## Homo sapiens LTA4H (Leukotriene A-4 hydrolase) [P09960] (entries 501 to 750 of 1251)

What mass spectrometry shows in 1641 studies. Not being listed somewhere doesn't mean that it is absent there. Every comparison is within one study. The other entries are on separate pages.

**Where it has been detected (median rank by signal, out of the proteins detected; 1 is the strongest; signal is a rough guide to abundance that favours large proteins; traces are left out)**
triple-negative breast cancer cells; rank 480 of 2300 (1 study)
KG-1 cells; rank 780 of 6000 (1 study)
Burkitt lymphoma tumor; rank 700 of 4900 (1 study)
H292 cells; rank 410 of 1700 (1 study)
OV81.2 cells; rank 850 of 7200 (1 study)
H1688 cells; rank 470 of 2200 (1 study)
MM.1S cells; rank 760 of 5600 (8 studies, middle half 640 to 800)
SUIT-2 cells; rank 490 of 2300 (2 studies, 430 to 540)
NCH82 cells; rank 520 of 2600 (1 study)
VCaP cells; rank 810 of 6300 (2 studies, 480 to 1100)
KMS-34 cells; rank 700 of 4700 (1 study)
ovary; rank 610 of 3600 (2 studies, 480 to 750)
cerebellum; rank 620 of 3700 (5 studies, 300 to 640)
SGBS preadipocytes; rank 520 of 2600 (1 study)
SQ20B cells; rank 580 of 3200 (1 study)
MOLM-13 cells; rank 710 of 4800 (4 studies, 430 to 1000)
teratoma; rank 600 of 3400 (1 study)
DU145 cells; rank 810 of 6200 (2 studies, 760 to 860)
astrocytes (Homo sapiens with Severe acute respiratory syndrome coronavirus 2); rank 770 of 5600 (1 study)
white matter; rank 620 of 3600 (3 studies, 460 to 820)
low-grade serous ovarian cancer cells; rank 600 of 3400 (1 study)
CHLA-266 cells; rank 540 of 2700 (1 study)
pancreatic ductal adenocarcinoma xenograft (Homo sapiens with Mus musculus); rank 550 of 2800 (1 study)
SK-N-BE(2) cells; rank 840 of 6600 (2 studies, 820 to 860)
exocrine pancreas; rank 790 of 5800 (2 studies, 740 to 840)
WI-38 cells; rank 520 of 2500 (1 study)
reticulocytes; rank 360 of 1200 (1 study)
SeAx cells; rank 620 of 3500 (1 study)
SKM-1 cells; rank 810 of 6000 (1 study)
MOLT-16 cells; rank 610 of 3400 (1 study)
SEM cells; rank 940 of 8100 (1 study)
carotid artery; rank 490 of 2200 (1 study)
UMRC-2 cells; rank 520 of 2400 (1 study)
C-33 A cells; rank 390 of 1400 (1 study)
ALL-SIL cells; rank 610 of 3300 (1 study)
KARPAS-45 cells; rank 610 of 3400 (1 study)
neuroepithelial stem cells; rank 600 of 3200 (1 study)
TT cells; rank 950 of 8100 (1 study)
OE19 cells; rank 600 of 3200 (1 study)
A-498 cells; rank 770 of 5300 (2 studies, 660 to 890)
SNU-387 cells; rank 840 of 6300 (2 studies, 560 to 1100)
WM239A cells; rank 900 of 7200 (1 study)
SCaBER cells; rank 780 of 5400 (1 study)
liver sinusoidal endothelial cells; rank 880 of 6800 (1 study)
HepG2 cells; rank 810 of 5800 (21 studies, middle half 700 to 1200)
Huh7 cells; rank 910 of 7300 (10 studies, middle half 710 to 1300)
HUVEC-CS cells; rank 820 of 5900 (1 study)
NCI-H929 cells; rank 990 of 8500 (1 study)
WaGa cells (Homo sapiens with Merkel cell polyomavirus); rank 700 of 4200 (1 study)
HGEK-16 gingival keratinocytes (Homo sapiens with Aggregatibacter actinomycetemcomitans); rank 620 of 3300 (1 study)
synovial fluid; rank 240 of 490 (1 study)
anus; rank 550 of 2600 (1 study)
SaOS-2 cells; rank 800 of 5400 (2 studies, 360 to 1200)
bile; rank 490 of 2000 (2 studies, 230 to 740)
HFE cells; rank 450 of 1700 (1 study)
Capan-2 cells; rank 540 of 2400 (3 studies, 480 to 560)
SUP-T1 cells; rank 570 of 2700 (2 studies, 500 to 630)
BJ-5ta cells; rank 880 of 6400 (1 study)
BPH1 cells; rank 440 of 1600 (1 study)
double-positive cells; rank 840 of 5800 (1 study)
hepatic progenitor cells; rank 640 of 3400 (1 study)
HFFF-TERT fibroblasts (Homo sapiens with human cytomegalovirus); rank 840 of 5800 (1 study)
RPMI-8226 cells; rank 870 of 6200 (2 studies, 790 to 950)
induced neurons; rank 850 of 5900 (5 studies, 180 to 1300)
valve interstitial cells; rank 960 of 7600 (1 study)
hepatocytes; rank 660 of 3500 (7 studies, 540 to 1200)
thyroid; rank 490 of 1900 (3 studies, 460 to 830)
carotid atherosclerotic plaque; rank 610 of 3000 (2 studies, 260 to 960)
CD4+ CAR-T cells; rank 800 of 5100 (1 study)
KM12 cells; rank 830 of 5500 (2 studies, 350 to 1300)
SUIT-2.028 cells; rank 470 of 1700 (1 study)
AMO-1 cells; rank 820 of 5300 (1 study)
umbilical vein endothelial cells; rank 720 of 4100 (6 studies, 200 to 850)
JJN-3 cells; rank 1000 of 8400 (1 study)
DKFZ-BT40 cells; rank 850 of 5600 (1 study)
KCNR cells; rank 1100 of 8700 (1 study)
iPSC-derived neural cells; rank 1000 of 8300 (1 study)
UM-UC-3 cells; rank 730 of 4100 (2 studies, 690 to 770)
OPM-2 cells; rank 1000 of 8100 (1 study)
astrocytes (Homo sapiens with Human immunodeficiency virus 1 with Severe acute respiratory syndrome coronavirus 2); rank 850 of 5600 (1 study)
neurons; rank 860 of 5800 (1 study)
pancreatic stellate cells; rank 600 of 2800 (2 studies, 450 to 750)
heart left ventricle; rank 640 of 3100 (5 studies, 340 to 1600)
NB1 cells; rank 1000 of 8300 (2 studies, 970 to 1100)
adipocytes; rank 700 of 3700 (2 studies, 600 to 800)
brown adipocytes; rank 630 of 3100 (1 study)
Huh7 cells (Homo sapiens with MERS coronavirus); rank 950 of 6900 (1 study)
BxPC-3 cells; rank 670 of 3300 (3 studies, 660 to 670)
IMR-90 cells; rank 1000 of 7500 (1 study)
HSB-2 cells; rank 670 of 3300 (1 study)
hCMEC/D3 cells; rank 860 of 5500 (2 studies, 470 to 1200)
AC16 cells; rank 930 of 6500 (2 studies, 840 to 1000)
CD8+ T cells; rank 590 of 2600 (3 studies, 200 to 610)
soleus muscle; rank 790 of 4700 (2 studies, 520 to 1100)
SK-MEL-147 cells; rank 1000 of 8000 (1 study)
1BR3-hTERT cells; rank 1000 of 7400 (1 study)
Caki-2 cells; rank 670 of 3300 (1 study)
SW1710 cells; rank 590 of 2500 (1 study)
frontal cortex; rank 710 of 3700 (5 studies, 520 to 1200)
myoblasts (Homo sapiens with Zika virus); rank 670 of 3300 (1 study)
ERα-CALUX cells; rank 810 of 4700 (1 study)
fibroblastic foci; rank 530 of 2000 (2 studies, 340 to 720)
anterior lens capsule; rank 880 of 5500 (1 study)
Tig120 fibroblasts; rank 700 of 3500 (1 study)
BT-474 cells; rank 910 of 5800 (4 studies, 700 to 1200)
olfactory mucosa; rank 690 of 3300 (1 study)
mitral valve; rank 650 of 3000 (1 study)
fibroblasts (Homo sapiens with Human betaherpesvirus 5); rank 980 of 6900 (1 study)
glioblastoma tumor; rank 670 of 3100 (1 study)
skeletal muscle myotubes; rank 700 of 3400 (2 studies, 350 to 1000)
melanoma; rank 1000 of 7300 (3 studies, 550 to 1200)
primary hepatocytes; rank 840 of 4900 (3 studies, 820 to 900)
NUGC cells; rank 570 of 2200 (1 study)
HT-1080 cells; rank 860 of 5000 (5 studies, 650 to 910)
olfactory bulb; rank 670 of 3000 (2 studies, 470 to 860)
dermal lymphatic endothelial cells; rank 820 of 4600 (1 study)
AC16 cells (Homo sapiens with Severe acute respiratory syndrome coronavirus 2); rank 800 of 4400 (1 study)
THP-1 cells; rank 810 of 4400 (18 studies, middle half 710 to 980)
lung microvascular endothelial cells; rank 830 of 4600 (1 study)
A2780 cells; rank 960 of 6100 (4 studies, 460 to 1100)
SiHa cells; rank 460 of 1400 (1 study)
lens; rank 360 of 880 (2 studies, 340 to 390)
HMy2.C1R cells; rank 1100 of 7700 (1 study)
stratum corneum; rank 730 of 3500 (1 study)
skeletal muscle; rank 570 of 2100 (17 studies, middle half 480 to 830)
urine; rank 490 of 1600 (4 studies, 220 to 1500)
terminal ileum; rank 480 of 1500 (1 study)
HPB-ALL cells; rank 700 of 3200 (1 study)
cardiac fibroblasts; rank 700 of 3200 (2 studies, 460 to 930)
HGEK-16 gingival keratinocytes (Homo sapiens with Aggregatibacter aphrophilus with Aggregatibacter actinomycetemcomitans); rank 710 of 3300 (1 study)
hippocampal graft (Homo sapiens with Mus musculus); rank 1100 of 7600 (1 study)
MD55A3 cells; rank 1100 of 7700 (1 study)
skull; rank 810 of 4200 (2 studies, 520 to 1100)
SK-N-BE(2) cells (Homo sapiens with Human alphaherpesvirus 3); rank 940 of 5600 (1 study)
MAST109 cells; rank 1200 of 8700 (1 study)
SK-N-SH cells (Homo sapiens with Severe acute respiratory syndrome coronavirus 2); rank 860 of 4600 (1 study)
T-ALL cells; rank 870 of 4800 (2 studies, 430 to 1300)
ECRF24 cells; rank 720 of 3300 (1 study)
amniotic fluid cells; rank 530 of 1800 (3 studies, 470 to 830)
PeTa cells; rank 770 of 3700 (1 study)
HL-60 cells; rank 780 of 3800 (5 studies, 490 to 1600)
KGN cells; rank 820 of 4100 (3 studies, 460 to 820)
T cells; rank 780 of 3700 (7 studies, 430 to 1000)
HGEK-16 gingival keratinocytes (Homo sapiens with Aggregatibacter aphrophilus); rank 740 of 3300 (1 study)
neural stem cell spheroids; rank 660 of 2600 (1 study)
femoral artery; rank 780 of 3600 (1 study)
bone marrow; rank 800 of 3800 (2 studies, 430 to 1200)
MelJuSo cells; rank 910 of 5000 (2 studies, 670 to 1200)
HFF-1 cells; rank 880 of 4700 (4 studies, 780 to 1000)
myoblasts; rank 670 of 2700 (2 studies, 660 to 680)
iPSC-derived cardiomyocytes; rank 880 of 4600 (8 studies, middle half 570 to 1100)
bone marrow mesenchymal stem cells; rank 820 of 4000 (3 studies, 650 to 990)
epithelial cells; rank 690 of 2900 (1 study)
hippocampus; rank 830 of 4100 (4 studies, 600 to 1300)
Mast97 cells; rank 1200 of 8700 (1 study)
neural progenitor cells; rank 1100 of 6500 (4 studies, 640 to 1400)
H4 cells; rank 940 of 5100 (1 study)
SK-HEP-1 cells; rank 790 of 3600 (1 study)
Huh7 xenograft tumor (Homo sapiens with Mus musculus); rank 870 of 4400 (1 study)
HK-2 cells (Homo sapiens with Severe acute respiratory syndrome coronavirus 2); rank 870 of 4300 (1 study)
gingiva; rank 500 of 1400 (1 study)
HepaRG cells; rank 620 of 2200 (3 studies, 540 to 640)
BeWo b30 cells; rank 840 of 4000 (1 study)
iPSC-derived cardiac cells; rank 1100 of 6800 (1 study)
bone marrow reticulocytes; rank 550 of 1700 (1 study)
glomeruli; rank 820 of 3800 (2 studies, 560 to 1100)
MKN cells; rank 630 of 2200 (1 study)
dentate gyrus; rank 930 of 4900 (1 study)
SK-N-SH cells (Homo sapiens with West Nile virus); rank 760 of 3200 (1 study)
craniopharyngioma; rank 810 of 3600 (1 study)
bone marrow stromal stem cells; rank 820 of 3700 (1 study)
skin fibroblasts; rank 830 of 3800 (9 studies, middle half 570 to 990)
midbrain organoids; rank 890 of 4400 (2 studies, 860 to 920)
UT-7 cells; rank 1000 of 5900 (1 study)
SK-BR-3 cells; rank 1000 of 5600 (3 studies, 500 to 2100)
urinary bladder; rank 750 of 3100 (2 studies, 710 to 790)
BT-20 cells; rank 1100 of 6000 (2 studies, 810 to 1300)
Merkel cell carcinoma xenograft tumor (Homo sapiens with Mus musculus); rank 1400 of 11000 (1 study)
H1944 cells; rank 710 of 2700 (1 study)
germinal vesicle oocytes; rank 1100 of 6000 (1 study)
brainstem organoids; rank 750 of 3000 (1 study)
U251 cells; rank 1000 of 5400 (3 studies, 840 to 1400)
proximal colon; rank 540 of 1600 (1 study)
RCC4 cells; rank 1100 of 6300 (1 study)
143B cells; rank 930 of 4500 (1 study)
bone marrow mesenchymal stromal cells; rank 960 of 4800 (2 studies, 490 to 1400)
UPMD2 cells; rank 780 of 3200 (1 study)
lung airway cells; rank 540 of 1500 (1 study)
HFF-1 cells (Homo sapiens with Human betaherpesvirus 5); rank 990 of 5100 (1 study)
iPSC-derived neural stem cells (Homo sapiens with Dengue virus); rank 540 of 1500 (1 study)
skeletal muscle fibers; rank 690 of 2400 (5 studies, 460 to 930)
SK-N-SH cells (Homo sapiens with Japanese encephalitis virus); rank 790 of 3200 (1 study)
vertebral bone marrow; rank 390 of 760 (1 study)
HFF-1 cells (Homo sapiens with Monkeypox virus); rank 770 of 3000 (1 study)
NCI-H660 cells; rank 1400 of 9500 (1 study)
temporal cortex; rank 970 of 4800 (2 studies, 780 to 1200)
PLB-985 cells; rank 1100 of 5900 (1 study)
distal colon; rank 560 of 1600 (1 study)
HMEC-1 cells; rank 810 of 3300 (1 study)
left ventricle myocardium; rank 740 of 2700 (2 studies, 440 to 1000)
foreskin fibroblasts; rank 770 of 3000 (3 studies, 640 to 1100)
HGEK-16 gingival keratinocytes; rank 780 of 3100 (1 study)
ACH-3P cells; rank 720 of 2600 (1 study)
iPSC-derived midbrain dopaminergic neurons; rank 1200 of 6800 (2 studies)
brain organoids (Homo sapiens with Oropouche virus); rank 1000 of 5200 (1 study)
CD8+ T cell clones; rank 760 of 2800 (1 study)
cytotrophoblast progenitor cells; rank 770 of 2900 (1 study)
THP-1 cells (Homo sapiens with Mycobacterium marinum); rank 790 of 3100 (1 study)
C3A cells; rank 840 of 3400 (1 study)
vertebra bone marrow; rank 1100 of 5400 (1 study)
Hs 578T cells; rank 1100 of 5600 (2 studies, 500 to 1700)
MFM223 and MDA-MB-231 cells; rank 1200 of 6900 (1 study)
SK-N-SH cells; rank 840 of 3300 (1 study)
K562 cells; rank 1100 of 5900 (23 studies, middle half 800 to 1600)
SK-N-BE(2)-C cells; rank 1000 of 4700 (1 study)
OCI-AML2 cells; rank 1100 of 5200 (2 studies, 350 to 1800)
menstrual blood-derived mesenchymal stem cells; rank 520 of 1300 (1 study)
epidermal keratinocytes; rank 800 of 2900 (3 studies, 440 to 1100)
pheochromocytoma cells; rank 890 of 3600 (1 study)
medulla oblongata; rank 800 of 2900 (1 study)
olfactory neuroepithelial cells; rank 810 of 2900 (1 study)
iPSC-derived endothelial cells; rank 1200 of 6700 (1 study)
WPMY-1 cells; rank 830 of 3100 (1 study)
RMG-1 cells; rank 750 of 2500 (1 study)
dermal fibroblasts; rank 1100 of 5300 (10 studies, middle half 890 to 1200)
gastric tumor tissue immune cells; rank 610 of 1600 (1 study)
myospheres; rank 750 of 2500 (1 study)
substantia nigra; rank 1000 of 4800 (3 studies, 880 to 1300)
cerebral cortex; rank 1100 of 5500 (5 studies, 700 to 1400)
colon goblet cells; rank 1200 of 6800 (1 study)
H460 cells; rank 1000 of 4800 (2 studies, 940 to 1100)
RPTEC/TERT1 cells; rank 880 of 3300 (2 studies, 620 to 1100)
subcutaneous adipose tissue; rank 850 of 3100 (4 studies, 330 to 1500)
hepatocyte spheroids; rank 860 of 3200 (3 studies, 670 to 1100)
oral squamous cell carcinoma tissue; rank 630 of 1700 (1 study)
glioblastoma; rank 900 of 3400 (8 studies, middle half 620 to 1100)
EGI-1 cells; rank 1200 of 5800 (1 study)
LNCaP cells; rank 1100 of 5000 (8 studies, middle half 990 to 1500)
bone marrow stromal cells; rank 820 of 2800 (2 studies, 580 to 1100)
hepatocyte-like cells; rank 890 of 3300 (1 study)
stem cell-derived islets; rank 1100 of 4700 (1 study)
podocytes; rank 810 of 2700 (2 studies, 790 to 820)
blastocyst; rank 1200 of 5800 (1 study)
blood plasma; rank 480 of 930 (3 studies, 340 to 500)
muscle-tendon tissue; rank 860 of 3000 (1 study)
bone marrow mesenchymal progenitor cells; rank 930 of 3500 (1 study)
pancreatic stroma; rank 710 of 2000 (1 study)
tumor-associated macrophages; rank 1100 of 4700 (2 studies, 740 to 1400)
vitreous humor; rank 380 of 560 (1 study)
BT12 cells; rank 770 of 2400 (1 study)